**BT_1532 (ABC transporter permease) in Bacteroides thetaiotaomicron**

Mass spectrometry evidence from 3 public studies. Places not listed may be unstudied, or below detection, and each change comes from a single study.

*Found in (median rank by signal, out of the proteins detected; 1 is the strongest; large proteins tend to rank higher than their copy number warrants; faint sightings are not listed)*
- cultured cells; rank 840 of 2200 (1 study)

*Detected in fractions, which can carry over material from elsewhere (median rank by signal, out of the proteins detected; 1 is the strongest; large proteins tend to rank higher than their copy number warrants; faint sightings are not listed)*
- cultured cells, membranes; rank 800 of 3200 (1 study)

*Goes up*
- egg-white protein vs glucose as sole carbon source, in Bacteroides thetaiotaomicron VPI-5482 cultures in minimal medium: quantified only in Egg white (n=3)
- mucin vs glucose as sole carbon source, in Bacteroides thetaiotaomicron VPI-5482 cultures in minimal medium: quantified only in Mucin (n=3)
- soy protein vs glucose as sole carbon source, in Bacteroides thetaiotaomicron VPI-5482 cultures in minimal medium: quantified only in Soy protein (n=3)
- yeast protein vs glucose as sole carbon source, in Bacteroides thetaiotaomicron VPI-5482 cultures in minimal medium: quantified only in Yeast protein (n=3)
- BT1221 (G6PDH) deletion vs wild type, in whole cells of Bacteroides thetaiotaomicron VPI-5482: 1.7x (n=6)
- rokA (glucokinase) deletion vs wild type, in whole cells of Bacteroides thetaiotaomicron VPI-5482: 2.3x (n=5)
- rokA deletion in ppGpp0 background vs ppGpp0 alone, in whole cells of Bacteroides thetaiotaomicron VPI-5482: 2x (n=6)